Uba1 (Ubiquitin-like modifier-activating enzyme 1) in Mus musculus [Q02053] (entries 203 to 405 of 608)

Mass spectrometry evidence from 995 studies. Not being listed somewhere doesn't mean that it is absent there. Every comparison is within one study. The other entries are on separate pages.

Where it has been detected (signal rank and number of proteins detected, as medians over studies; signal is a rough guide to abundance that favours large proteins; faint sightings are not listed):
  medial forebrain bundle [#120 of 1500 (1 study)]
  bone marrow-derived dendritic cells [#170 of 2900 (2 studies, 160 to 170)]
  colon (Mus musculus with Citrobacter rodentium) [#210 of 4700 (1 study)]
  motor cortex [#140 of 2100 (1 study)]
  neuroblastoma tumor [#290 of 8200 (2 studies, 260 to 320)]
  Pfa1 cells [#200 of 4100 (1 study)]
  caudate putamen [#120 of 1500 (1 study)]
  synovial fluid [#140 of 2000 (1 study)]
  CD8+ T cells [#260 of 6500 (15 studies, middle half 79 to 280)]
  Paneth cells [#220 of 4600 (1 study)]
  cone photoreceptors [#110 of 1100 (1 study)]
  large intestine [#280 of 7300 (1 study)]
  RAW264.7 cells [#200 of 3800 (6 studies, 120 to 980)]
  abscess interface (Mus musculus with Staphylococcus aureus) [#160 of 2200 (1 study)]
  back skin dermis [#140 of 1900 (1 study)]
  embryonic fibroblasts [#240 of 4800 (26 studies, middle half 85 to 310)]
  visceral adipose tissue [#270 of 6300 (2 studies, 210 to 330)]
  embryonic heart ventricle [#76 of 500 (1 study)]
  LSK hematopoietic stem and progenitor cells [#130 of 1500 (1 study)]
  heart infarct border zone [#190 of 2900 (1 study)]
  colon tuft cells [#100 of 830 (1 study)]
  leukemia stem cells [#270 of 6100 (2 studies, 190 to 360)]
  astrocytes [#290 of 6800 (2 studies, 190 to 390)]
  Paneth cells (Mus musculus with Salmonella enterica) [#240 of 4600 (1 study)]
  colon secretory progenitor cells [#120 of 1100 (1 study)]
  ear dermis [#160 of 2000 (1 study)]
  paw skin [#300 of 6900 (2 studies, 280 to 310)]
  granulosa cells [#200 of 3200 (1 study)]
  inhibitory forebrain neurons [#220 of 3800 (1 study)]
  colon epithelial cells [#250 of 4700 (5 studies, 47 to 330)]
  bone marrow-derived macrophages [#210 of 3600 (13 studies, middle half 110 to 370)]
  subcutaneous adipose tissue [#280 of 6200 (2 studies, 230 to 340)]
  gonadal white adipocytes [#320 of 7600 (1 study)]
  sciatic nerve [#270 of 5500 (6 studies, 55 to 380)]
  kidney abscess (Mus musculus with Staphylococcus aureus) [#170 of 2100 (1 study)]
  primary myoblasts [#260 of 5000 (2 studies, 190 to 330)]
  lung [#260 of 5000 (22 studies, middle half 120 to 310)]
  kidney (Mus musculus with Mouse kidney parvovirus) [#170 of 2100 (1 study)]
  colon crypt stem cells [#150 of 1600 (1 study)]
  bone marrow [#190 of 2600 (5 studies, 160 to 360)]
  cortex [#190 of 2500 (5 studies, 38 to 210)]
  mammary tumor cells [#200 of 2800 (2 studies, 110 to 290)]
  seminal vesicle [#90 of 560 (1 study)]
  gonadal adipose tissue [#300 of 6400 (1 study)]
  right atrium [#280 of 5500 (2 studies, 160 to 410)]
  stomach [#340 of 7700 (3 studies, 320 to 430)]
  blood myeloid cells [#300 of 6000 (1 study)]
  Purkinje cells [#200 of 2600 (1 study)]
  MIN6 cells [#300 of 5600 (2 studies, 43 to 550)]
  immortalized macrophages [#230 of 3400 (2 studies, 150 to 320)]
  left atrium [#300 of 5300 (2 studies, 150 to 450)]
  pancreatic epithelial cells [#300 of 5400 (1 study)]
  small cell lung cancer cells [#320 of 5700 (1 study)]
  subcutaneous white adipose tissue [#330 of 6100 (3 studies, 280 to 370)]
  IMG microglial cells [#370 of 7700 (2 studies, 320 to 420)]
  cortical GFP-negative cells [#270 of 3900 (2 studies, 220 to 320)]
  Hoxb8 progenitor cells [#300 of 4800 (1 study)]
  thoracic aorta [#290 of 4400 (2 studies, 200 to 380)]
  colon absorptive progenitor cells [#180 of 1600 (1 study)]
  hepatoma cells [#410 of 8600 (1 study)]
  cultured microglia [#380 of 7000 (1 study)]
  colon enterocytes [#170 of 1500 (1 study)]
  BV-2 cells [#350 of 6000 (5 studies, 150 to 430)]
  round spermatids [#360 of 6100 (2 studies, 250 to 470)]
  triceps brachii muscle [#210 of 2000 (1 study)]
  kidney [#330 of 4800 (28 studies, middle half 260 to 510)]
  extensor digitorum longus muscle [#280 of 3400 (2 studies, 130 to 420)]
  sperm [#310 of 4200 (3 studies, 110 to 570)]
  peritoneal macrophages [#400 of 6800 (1 study)]
  MEF cells [#350 of 5100 (1 study)]
  PMJ2-R cells [#94 of 370 (1 study)]
  mIMCD-3 cells [#350 of 5100 (2 studies, 220 to 480)]
  left ventricle [#340 of 4700 (6 studies, 190 to 520)]
  intestine [#390 of 6000 (4 studies, 88 to 1000)]
  small intestine [#390 of 6000 (2 studies, 330 to 440)]
  adipose tissue [#400 of 6500 (1 study)]
  pancreatic cancer organoids [#360 of 5100 (1 study)]
  KP-1 cells [#300 of 3600 (1 study)]
  epididymal white adipose tissue [#350 of 4800 (5 studies, 130 to 790)]
  muscle-tendon junction [#300 of 3400 (1 study)]
  bone marrow inflammatory monocytes [#420 of 6700 (1 study)]
  pancreatic beta cells [#270 of 2700 (2 studies, 210 to 330)]
  Pfa1 embryonic fibroblasts [#230 of 1900 (1 study)]
  circle of Willis [#330 of 4000 (1 study)]
  hematopoietic progenitor cells [#420 of 6600 (1 study)]
  heart left ventricle [#260 of 2500 (8 studies, middle half 220 to 280)]
  J774A.1 macrophages [#52 of 98 (1 study)]
  EpH4 cells [#220 of 1800 (1 study)]
  mast cells [#430 of 6600 (1 study)]
  microglia [#400 of 5600 (10 studies, middle half 280 to 450)]
  Y1 cells [#320 of 3400 (1 study)]
  ileum [#220 of 1600 (3 studies, 110 to 270)]
  kidney glomerulus [#510 of 8800 (1 study)]
  Neuro-2a cells [#400 of 5200 (4 studies, 130 to 760)]
  colon epithelium (Mus musculus with Citrobacter rodentium) [#450 of 6300 (1 study)]
  Hoxb8-derived neutrophils [#350 of 3900 (1 study)]
  jejunum [#380 of 4500 (4 studies, 95 to 700)]
  gastrocnemius muscle [#300 of 2700 (7 studies, 140 to 450)]
  cornea (Mus musculus with Homo sapiens) [#160 of 830 (1 study)]
  BMA3.1A7 cells [#420 of 5500 (1 study)]
  heart [#330 of 3400 (38 studies, middle half 200 to 430)]
  brown adipose tissue [#360 of 3800 (12 studies, middle half 190 to 530)]
  brain endothelial cells [#320 of 3100 (7 studies, 75 to 480)]
  skin [#300 of 2600 (4 studies, 140 to 400)]
  skeletal muscle [#330 of 3200 (17 studies, middle half 170 to 370)]
  kidney cortex [#250 of 1800 (1 study)]
  right ventricle [#410 of 4800 (4 studies, 240 to 530)]
  trachea [#210 of 1300 (1 study)]
  quadriceps muscle [#330 of 3100 (3 studies, 130 to 800)]
  tear fluid [#220 of 1300 (2 studies, 200 to 230)]
  liver [#400 of 4400 (96 studies, middle half 230 to 560)]
  lung endothelial cells [#190 of 900 (1 study)]
  ileum (Mus musculus with Schistosoma mansoni) [#210 of 1100 (1 study)]
  C2C12 myotubes [#390 of 3800 (3 studies, 220 to 510)]
  intestinal epithelial cells [#550 of 7300 (1 study)]
  colonic mucus [#250 of 1500 (1 study)]
  soleus muscle [#340 of 2700 (7 studies, 150 to 460)]
  prostate [#360 of 3100 (2 studies, 350 to 380)]
  bronchoalveolar lavage fluid [#290 of 1900 (2 studies, 120 to 460)]
  bone marrow-derived macrophages (Mus musculus with Mycobacterium avium) [#310 of 2100 (1 study)]
  aorta [#350 of 2800 (6 studies, 190 to 780)]
  type II pneumocytes [#270 of 1600 (1 study)]
  cardiomyocytes [#290 of 1800 (3 studies, 200 to 320)]
  macrophages [#510 of 5500 (2 studies, 320 to 700)]
  cornea [#220 of 1000 (2 studies, 150 to 290)]
  tibialis anterior muscle [#310 of 1900 (4 studies, 230 to 470)]
  Hepa 1-6 cells [#570 of 6100 (2 studies, 220 to 920)]
  aortic arch [#320 of 1900 (2 studies, 95 to 560)]
  middle cerebral artery [#240 of 1100 (1 study)]
  small intestine epithelium [#490 of 4200 (2 studies, 410 to 570)]
  RIL-175 cells [#330 of 1900 (1 study)]
  periodontal ligament [#170 of 500 (1 study)]
  immortalized bone marrow-derived macrophages [#510 of 4400 (5 studies, 88 to 680)]
  hepatocytes [#490 of 3900 (5 studies, 350 to 1700)]
  tendon [#420 of 3000 (2 studies, 300 to 550)]
  forearm bone [#630 of 6400 (1 study)]
  saliva [#410 of 2700 (1 study)]
  splenic red pulp macrophages [#640 of 6400 (1 study)]
  bone marrow myeloid cells [#140 of 300 (1 study)]
  pancreatic cancer cells [#680 of 7100 (1 study)]
  intestinal juice [#160 of 360 (1 study)]
  kidney tubules [#640 of 6100 (2 studies, 530 to 760)]
  pelvis [#670 of 6100 (1 study)]
  calvaria [#610 of 4600 (1 study)]
  small mesenteric artery [#310 of 1100 (1 study)]
  brain interstitial fluid [#210 of 510 (1 study)]
  mammary xenograft tumor (Homo sapiens with Mus musculus) [#860 of 8100 (1 study)]
  intestinal dendritic cells [#240 of 580 (1 study)]
  hippocampal graft (Homo sapiens with Mus musculus) [#860 of 7600 (1 study)]
  glomerulus [#640 of 4200 (5 studies, 120 to 950)]
  superior mesenteric artery [#500 of 2400 (1 study)]
  primary hepatocytes [#780 of 4900 (2 studies, 630 to 930)]
  skeletal muscle endothelial cells [#330 of 810 (1 study)]
  bone marrow stromal cells [#330 of 800 (1 study)]
  femur [#740 of 3700 (2 studies, 670 to 820)]
  blood plasma [#380 of 960 (5 studies, 200 to 560)]
  J774A.1 cells [#970 of 5900 (1 study)]
  intestinal crypt (Paneth cell-enriched) [#410 of 1000 (1 study)]
  gonadal white adipose tissue [#420 of 1000 (1 study)]
  cerebrospinal fluid [#580 of 1900 (4 studies, 210 to 980)]
  cecal contents (microbial community with Mus musculus) [#630 of 1800 (1 study)]
  intestinal villus [#470 of 1000 (1 study)]
  ascites [#600 of 1500 (2 studies, 540 to 660)]
  heart endothelial cells [#450 of 820 (1 study)]
  intestinal smooth muscle [#490 of 960 (1 study)]
  amniotic fluid [#370 of 530 (1 study)]
  renal proximal tubule cells [#760 of 2000 (1 study)]
  intestinal crypts [#1000 of 3800 (2 studies, 670 to 1400)]
  skeletal muscle fibers [#730 of 1700 (2 studies, 590 to 870)]
  liver-recruited macrophages [#1300 of 4600 (1 study)]
  urine [#690 of 1300 (2 studies, 300 to 1100)]
  cerebral microvessels [#1400 of 2300 (1 study)]

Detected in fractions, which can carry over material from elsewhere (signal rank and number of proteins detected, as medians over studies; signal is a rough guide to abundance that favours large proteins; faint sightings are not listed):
  hepatic stellate cells, cytosol [#28 of 3100 (1 study)]
  embryonic fibroblasts, cytoplasm [#35 of 2000 (1 study)]
  retina outer nuclear layer, outer nuclear layer [#50 of 3200 (1 study)]
  primary myoblasts, cytoplasm [#56 of 3800 (1 study)]
  cortical neuron neurites, neurites [#61 of 4500 (1 study)]
  T-cell blasts, exosomes [#54 of 3100 (1 study)]
  retina photoreceptor segments, photoreceptor segments [#57 of 3000 (1 study)]
  RAW264.7 osteoclast-like cells, extracellular vesicles [#26 of 610 (1 study)]
  brain, synaptic vesicles [#59 of 3100 (1 study)]
  cerebral cortex, cytosol [#99 of 8200 (1 study)]
  liver, post-nuclear supernatant [#70 of 3800 (1 study)]
  hippocampus, cytosol [#100 of 7800 (1 study)]
  MH-S cells, extracellular vesicles [#76 of 4300 (1 study)]
  dermal microvascular endothelial cells, extracellular vesicles [#69 of 3300 (1 study)]
  gastrocnemius muscle, soluble fraction [#79 of 4300 (1 study)]
  striatum synaptosomes, synaptosomes [#63 of 2500 (1 study)]
  hippocampus, FACS-sorted mossy fiber synaptosomes [#63 of 2400 (1 study)]
  embryonic stem cells, cytosol [#74 of 3300 (1 study)]
  cortical neuron soma, soma [#100 of 5800 (1 study)]
  astrocytes, culture medium [#81 of 3400 (1 study)]
  MIN6 cells, culture medium [#46 of 1100 (1 study)]
  embryonic fibroblasts, membranes [#86 of 3700 (1 study)]
  bone marrow, cytoplasm [#130 of 7300 (1 study)]
  skeletal muscle, cytosol [#60 of 1500 (1 study)]
  cortical neurons, axons [#56 of 1100 (1 study)]
  cortical cultures, culture medium (Mus musculus with Human alphaherpesvirus 1) [#87 of 2600 (1 study)]
  MIN6 cells, extracellular vesicles [#57 of 1100 (1 study)]
  pancreatic cancer cells, culture medium [#100 of 2800 (1 study)]
  mesothelial cells, cytosol [#130 of 4200 (1 study)]
  brain endothelial cells, extracellular vesicles [#140 of 4900 (1 study)]
  brain, synaptoneurosomes [#140 of 4300 (1 study)]